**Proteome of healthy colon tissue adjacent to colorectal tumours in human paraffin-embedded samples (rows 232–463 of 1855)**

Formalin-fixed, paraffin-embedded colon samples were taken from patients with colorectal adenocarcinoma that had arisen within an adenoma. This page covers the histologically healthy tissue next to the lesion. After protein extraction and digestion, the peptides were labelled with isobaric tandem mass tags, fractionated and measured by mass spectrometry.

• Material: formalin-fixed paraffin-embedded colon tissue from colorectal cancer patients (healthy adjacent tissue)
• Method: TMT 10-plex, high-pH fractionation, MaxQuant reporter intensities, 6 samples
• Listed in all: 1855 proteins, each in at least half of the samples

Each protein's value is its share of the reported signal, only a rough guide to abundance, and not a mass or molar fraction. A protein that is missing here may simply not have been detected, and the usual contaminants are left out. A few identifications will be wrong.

Complement component C7 (C7): 0.11%, detected in 3 of 6; Rho GDP-dissociation inhibitor 1 (ARHGDIA): 0.11%; Large ribosomal subunit protein uL1 (RPL10A): 0.11%; Large ribosomal subunit protein uL3 (RPL3): 0.11%; Staphylococcal nuclease domain-containing protein 1 (SND1): 0.11%; Peptidyl-prolyl cis-trans isomerase B (PPIB): 0.1%; CD44 antigen (CD44): 0.1%; Large ribosomal subunit protein eL28 (RPL28): 0.1%; Large ribosomal subunit protein uL30 (RPL7): 0.1%; Alpha-crystallin B chain (CRYAB): 0.1%; Large ribosomal subunit protein eL30 (RPL30): 0.1%; Calreticulin (CALR): 0.1%; Lupus La protein (SSB): 0.099%; Small ribosomal subunit protein uS10 (RPS20): 0.099%; Small ribosomal subunit protein RACK1 (RACK1): 0.099%; Trifunctional enzyme subunit alpha, mitochondrial (HADHA): 0.098%.
Transgelin (TAGLN): 0.098%; Mucin-2 (MUC2): 0.098%; 2',3'-cyclic-nucleotide 3'-phosphodiesterase (CNP): 0.098%, detected in 3 of 6; Dihydropyrimidinase-related protein 5 (DPYSL5): 0.097%; Probable ATP-dependent RNA helicase DDX5 (DDX5): 0.096%, detected in 5 of 6; Centromere-associated protein E (CENPE): 0.096%, detected in 3 of 6; Cold-inducible RNA-binding protein (CIRBP): 0.096%; Lamin-B2 (LMNB2): 0.096%; Cytosolic non-specific dipeptidase (CNDP2): 0.095%; Actin-related protein 3 (ACTR3): 0.094%; Single-stranded DNA-binding protein, mitochondrial (SSBP1): 0.093%, detected in 3 of 6; Histone H1.3 (H1-3): 0.093%; Defensin-6 (DEFA6): 0.093%, detected in 3 of 6; N-acetylneuraminate-9-phosphate synthase (NANS): 0.092%; Heterogeneous nuclear ribonucleoprotein A1 (HNRNPA1/HNRNPA1L3): 0.091%; Vitronectin (VTN): 0.091%.
Septin-2 (SEPTIN2): 0.091%; Electron transfer flavoprotein subunit beta (ETFB): 0.091%; Alpha-1-antichymotrypsin (SERPINA3): 0.091%, detected in 3 of 6; Desmoplakin (DSP): 0.091%; Very long-chain specific acyl-CoA dehydrogenase, mitochondrial (ACADVL): 0.09%; Ubiquitin carboxyl-terminal hydrolase 5 (USP5): 0.09%; Apolipoprotein E (APOE): 0.09%, detected in 3 of 6; Vinculin (VCL): 0.09%; Large ribosomal subunit protein eL15 (RPL15): 0.09%, detected in 4 of 6; Stathmin (STMN1): 0.089%, detected in 3 of 6; V-type proton ATPase catalytic subunit A (ATP6V1A): 0.089%; Cathepsin G (CTSG): 0.089%; Small ribosomal subunit protein uS15 (RPS13): 0.088%; Phosphoglycerate mutase 1 (PGAM1): 0.088%; Malate dehydrogenase, cytoplasmic (MDH1): 0.087%; Fatty acid-binding protein, liver (FABP1): 0.087%.
Plectin (PLEC): 0.087%, detected in 3 of 6; Methanethiol oxidase (SELENBP1): 0.087%; Collagen alpha-1(I) chain (COL1A1): 0.086%; Immunoglobulin lambda constant 2 (IGLC2/IGLC3/IGLC6): 0.085%, detected in 3 of 6; Large ribosomal subunit protein uL10 (RPLP0/RPLP0P6): 0.084%; 4-trimethylaminobutyraldehyde dehydrogenase (ALDH9A1): 0.084%; DnaJ homolog subfamily C member 8 (DNAJC8): 0.083%; Transcription factor BTF3 (BTF3/BTF3L4): 0.082%; Aspartate aminotransferase, cytoplasmic (GOT1): 0.081%; Large ribosomal subunit protein eL31 (RPL31): 0.081%; U1 small nuclear ribonucleoprotein A (SNRPA): 0.081%; Small EDRK-rich factor 2 (SERF2): 0.081%; Immunoglobulin lambda-like polypeptide 5 (IGLL5/IGLC1): 0.081%, detected in 3 of 6; Factor VII-activating protease (HABP2): 0.08%, detected in 3 of 6; 14-3-3 protein gamma (YWHAG): 0.08%; Large ribosomal subunit protein eL18 (RPL18): 0.079%.
Cytochrome b-c1 complex subunit Rieske, mitochondrial (UQCRFS1): 0.079%; Vesicle-associated membrane protein 8 (VAMP8): 0.079%; Glutathione synthetase (GSS): 0.078%; Immunoglobulin heavy variable 6-1 (IGHV6-1): 0.078%, detected in 3 of 6; Glucose-6-phosphate isomerase (GPI): 0.078%; Small ribosomal subunit protein uS4 (RPS9): 0.078%; Large ribosomal subunit protein uL22 (RPL17): 0.078%; Dynein axonemal assembly factor 1 (DNAAF1): 0.078%, detected in 3 of 6; Heterogeneous nuclear ribonucleoprotein H (HNRNPH1): 0.077%; 14-3-3 protein epsilon (YWHAE): 0.077%; Creatine kinase U-type, mitochondrial (CKMT1A): 0.077%; Hepatoma-derived growth factor (HDGF): 0.077%; Tubulin alpha-1B chain (TUBA1B): 0.077%, detected in 3 of 6; Catalase (CAT): 0.076%; Sodium/potassium-transporting ATPase subunit alpha-3 (ATP1A3): 0.076%, detected in 3 of 6; Large ribosomal subunit protein uL29 (RPL35): 0.076%.
ADP/ATP translocase 2 (SLC25A5): 0.076%, detected in 5 of 6; Protein AMBP (AMBP): 0.076%, detected in 3 of 6; GDP-mannose 4,6 dehydratase (GMDS): 0.075%; Galectin-3 (LGALS3): 0.075%; cAMP-dependent protein kinase type II-alpha regulatory subunit (PRKAR2A): 0.075%; Pigment epithelium-derived factor (SERPINF1): 0.075%, detected in 3 of 6; Annexin A4 (ANXA4): 0.075%; Immunoglobulin lambda variable 1-51 (IGLV1-51): 0.075%, detected in 3 of 6; Galectin-3-binding protein (LGALS3BP): 0.074%; Small ribosomal subunit protein uS2 (RPSA): 0.074%; Cell division control protein 42 homolog (CDC42): 0.074%; Activated RNA polymerase II transcriptional coactivator p15 (SUB1): 0.073%; Serine/arginine-rich splicing factor 7 (SRSF7): 0.073%; Syntaxin-binding protein 1 (STXBP1): 0.073%, detected in 3 of 6; Basement membrane-specific heparan sulfate proteoglycan core protein (HSPG2): 0.072%; Gamma-enolase (ENO2): 0.072%, detected in 3 of 6.
High mobility group nucleosome-binding domain-containing protein 3 (HMGN3): 0.072%; ATP synthase F(1) complex subunit gamma, mitochondrial (ATP5F1C): 0.071%; Endothelial differentiation-related factor 1 (EDF1): 0.071%; Coiled-coil domain-containing protein 124 (CCDC124): 0.071%; Endoplasmic reticulum resident protein 44 (ERP44): 0.071%; Non-histone chromosomal protein HMG-14 (HMGN1): 0.071%; Partner of Y14 and mago (PYM1): 0.071%; Core histone macro-H2A.1 (MACROH2A1): 0.071%; Signal recognition particle 14 kDa protein (SRP14): 0.071%; Immunoglobulin heavy variable 5-51 (IGHV5-51): 0.071%, detected in 3 of 6; Carbonyl reductase [NADPH] 1 (CBR1): 0.07%; Isocitrate dehydrogenase [NADP], mitochondrial (IDH2): 0.07%; Myosin-11 (MYH11): 0.07%; Pregnancy zone protein (PZP): 0.069%, detected in 3 of 6; Isocitrate dehydrogenase [NADP] cytoplasmic (IDH1): 0.069%; Complement factor H-related protein 1 (CFHR1): 0.069%, detected in 3 of 6.
Neuroblast differentiation-associated protein AHNAK (AHNAK): 0.069%; Non-POU domain-containing octamer-binding protein (NONO): 0.069%; Y-box-binding protein 1 (YBX1): 0.069%; Succinate--CoA ligase [ADP-forming] subunit beta, mitochondrial (SUCLA2): 0.069%, detected in 3 of 6; Ketimine reductase mu-crystallin (CRYM): 0.069%, detected in 3 of 6; Translocon-associated protein subunit gamma (SSR3): 0.068%, detected in 3 of 6; Delta(3,5)-Delta(2,4)-dienoyl-CoA isomerase, mitochondrial (ECH1): 0.068%; Synaptotagmin-1 (SYT1): 0.067%, detected in 3 of 6; Tubulin beta chain (TUBB/TUBB2B/TUBB2A): 0.067%; Poly(rC)-binding protein 1 (PCBP1): 0.067%; Small ribosomal subunit protein uS7 (RPS5): 0.067%; Proteasome activator complex subunit 1 (PSME1): 0.066%; Cytochrome b-c1 complex subunit 8 (UQCRQ): 0.066%; Heterogeneous nuclear ribonucleoprotein F (HNRNPF): 0.066%; Septin-9 (SEPTIN9): 0.066%; Citrate synthase, mitochondrial (CS): 0.066%.
Aldehyde dehydrogenase X, mitochondrial (ALDH1B1): 0.065%, detected in 4 of 6; Myosin-9 (MYH9): 0.065%; Thrombospondin-1 (THBS1): 0.065%, detected in 3 of 6; Annexin A1 (ANXA1): 0.065%; All-trans-retinol dehydrogenase [NAD(+)] ADH1B (ADH1B/ADH1C): 0.065%; Regenerating islet-derived protein 3-alpha (REG3A): 0.064%, detected in 3 of 6; Profilin-1 (PFN1): 0.064%; Anterior gradient protein 2 homolog (AGR2): 0.064%; Cytosol aminopeptidase (LAP3): 0.064%; Serpin B6 (SERPINB6): 0.064%; T-complex protein 1 subunit beta (CCT2): 0.064%; Adenylyl cyclase-associated protein 1 (CAP1): 0.063%; 14-3-3 protein sigma (SFN): 0.063%, detected in 5 of 6; Chromobox protein homolog 3 (CBX3): 0.063%, detected in 5 of 6; Tubulin polymerization-promoting protein family member 3 (TPPP3): 0.063%; Ribonuclease inhibitor (RNH1): 0.062%.
Ras-related protein Rab-6A (RAB6A): 0.062%; Phosphatidylinositol-glycan-specific phospholipase D (GPLD1): 0.062%, detected in 3 of 6; Calcium/calmodulin-dependent protein kinase type II subunit alpha (CAMK2A): 0.062%, detected in 3 of 6; Glycogen phosphorylase, brain form (PYGB): 0.061%; NADH dehydrogenase [ubiquinone] 1 beta subcomplex subunit 7 (NDUFB7): 0.061%; Immunoglobulin lambda variable 3-9 (IGLV3-9): 0.061%, detected in 3 of 6; Alpha-2-antiplasmin (SERPINF2): 0.061%, detected in 3 of 6; Calnexin (CANX): 0.061%; Heat shock 70 kDa protein 1B (HSPA1B/HSPA1A): 0.061%, detected in 3 of 6; Small ribosomal subunit protein eS12 (RPS12): 0.061%; Histidine-rich glycoprotein (HRG): 0.061%, detected in 3 of 6; Complement factor I (CFI): 0.06%, detected in 3 of 6; Versican core protein (VCAN): 0.06%, detected in 3 of 6; Complement C1q subcomponent subunit A (C1QA): 0.06%, detected in 3 of 6; Proteasome subunit alpha type-1 (PSMA1): 0.06%; Programmed cell death protein 4 (PDCD4): 0.06%.
Dihydrolipoyl dehydrogenase, mitochondrial (DLD): 0.06%; Eukaryotic initiation factor 4A-I (EIF4A1): 0.059%, detected in 3 of 6; Poly [ADP-ribose] polymerase 1 (PARP1): 0.059%; Immunoglobulin J chain (JCHAIN): 0.059%; HLA class I histocompatibility antigen, A alpha chain (HLA-A): 0.059%; Tyrosine-protein phosphatase non-receptor type substrate 1 (SIRPA): 0.059%, detected in 3 of 6; Microtubule-associated protein 2 (MAP2): 0.058%, detected in 3 of 6; Coagulation factor XIII A chain (F13A1): 0.058%, detected in 3 of 6; Myosin light polypeptide 6 (MYL6/MYL6B): 0.058%; Macrophage-capping protein (CAPG): 0.058%; AP-2 complex subunit beta (AP2B1): 0.058%, detected in 3 of 6; Complement component C8 gamma chain (C8G): 0.058%, detected in 3 of 6; Protein SET (SET/SETSIP): 0.057%; Peroxiredoxin-5, mitochondrial (PRDX5): 0.057%; Adenylate kinase isoenzyme 1 (AK1): 0.057%; Mast cell carboxypeptidase A (CPA3): 0.057%, detected in 5 of 6.
Small ribosomal subunit protein eS17 (RPS17): 0.057%; Immunoglobulin kappa variable 2-28 (IGKV2-28/IGKV2-40/IGKV2D-28/…): 0.057%, detected in 3 of 6; Serum paraoxonase/arylesterase 1 (PON1): 0.056%, detected in 3 of 6; DnaJ homolog subfamily B member 11 (DNAJB11): 0.056%; Polypyrimidine tract-binding protein 1 (PTBP1): 0.056%; EGF-containing fibulin-like extracellular matrix protein 1 (EFEMP1): 0.056%, detected in 3 of 6; Septin-7 (SEPTIN7): 0.056%; PDZ and LIM domain protein 1 (PDLIM1): 0.055%; Clathrin heavy chain 1 (CLTC): 0.055%, detected in 4 of 6; Protein RCC2 (RCC2): 0.055%, detected in 3 of 6; MICOS complex subunit MIC19 (CHCHD3): 0.055%; HLA class II histocompatibility antigen, DRB1 beta chain (HLA-DRB1): 0.054%, detected in 3 of 6; Small ribosomal subunit protein uS19 (RPS15): 0.054%, detected in 3 of 6; Coagulation factor XI (F11): 0.054%, detected in 3 of 6; RNA-splicing ligase RtcB homolog (RTCB): 0.054%; Glial fibrillary acidic protein (GFAP): 0.054%, detected in 3 of 6.
GTP:AMP phosphotransferase AK3, mitochondrial (AK3): 0.054%; ELAV-like protein 1 (ELAVL1): 0.054%; Programmed cell death 6-interacting protein (PDCD6IP): 0.054%; Large ribosomal subunit protein eL14 (RPL14): 0.053%, detected in 5 of 6; Heat shock 70 kDa protein 4 (HSPA4): 0.053%; Eukaryotic translation initiation factor 4H (EIF4H): 0.053%, detected in 3 of 6; Thiosulfate sulfurtransferase (TST): 0.053%, detected in 5 of 6; Villin-1 (VIL1): 0.052%; Serine/arginine-rich splicing factor 4 (SRSF4): 0.052%, detected in 3 of 6; Dipeptidyl peptidase 3 (DPP3): 0.052%; Methylmalonate-semialdehyde/malonate-semialdehyde dehydrogenase [acylating], mitochondrial (ALDH6A1): 0.051%; Non-secretory ribonuclease (RNASE2): 0.051%, detected in 3 of 6; Fatty acid-binding protein, heart (FABP3): 0.051%; Hematopoietic lineage cell-specific protein (HCLS1): 0.051%; Alpha-internexin (INA): 0.051%, detected in 3 of 6; Cysteine and glycine-rich protein 1 (CSRP1): 0.05%.
Large ribosomal subunit protein eL36 (RPL36): 0.05%; Leukocyte elastase inhibitor (SERPINB1): 0.05%; Ribosomal protein eL42-like (RPL36AL): 0.049%; Myosin-14 (MYH14): 0.049%; Eukaryotic translation initiation factor 1A, X-chromosomal (EIF1AX/EIF1AY): 0.049%, detected in 3 of 6; Nuclear ubiquitous casein and cyclin-dependent kinase substrate 1 (NUCKS1): 0.049%; Actin-related protein 2/3 complex subunit 4 (ARPC4): 0.049%; Platelet basic protein (PPBP): 0.049%, detected in 3 of 6; Progranulin (GRN): 0.049%, detected in 3 of 6; Actin, gamma-enteric smooth muscle (ACTG2/ACTC1/ACTA2/…): 0.048%, detected in 3 of 6; Junction plakoglobin (JUP): 0.048%; Far upstream element-binding protein 1 (FUBP1): 0.048%; Transgelin-2 (TAGLN2): 0.048%; Small nuclear ribonucleoprotein Sm D2 (SNRPD2): 0.048%; V-type proton ATPase subunit d 1 (ATP6V0D1): 0.047%, detected in 3 of 6; Immunoglobulin heavy variable 3-30-3 (IGHV3-30-3/IGHV3-66/IGHV3-74/…): 0.047%, detected in 3 of 6.
UMP-CMP kinase (CMPK1): 0.047%; Heterogeneous nuclear ribonucleoprotein H3 (HNRNPH3): 0.047%; Polyadenylate-binding protein 1 (PABPC1/PABPC4): 0.047%; Mitotic checkpoint protein BUB3 (BUB3): 0.047%; Guanine nucleotide-binding protein G(o) subunit alpha (GNAO1): 0.047%, detected in 3 of 6; Destrin (DSTN): 0.047%; Cell surface A33 antigen (GPA33): 0.047%; Angiotensinogen (AGT): 0.047%, detected in 3 of 6.